## Danio rerio smarcd1 (SWI/SNF-related matrix-associated actin-dependent regulator of chromatin subfamily D member 1)

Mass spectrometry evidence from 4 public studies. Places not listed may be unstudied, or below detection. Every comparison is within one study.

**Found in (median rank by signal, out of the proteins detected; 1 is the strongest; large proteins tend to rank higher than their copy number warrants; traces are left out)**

larval trunk; #1800 of 5700 (1 study)
embryo; #2400 of 3800 (1 study)
atrium; #3500 of 5300 (1 study)
PAC2 cells; #4300 of 6400 (1 study)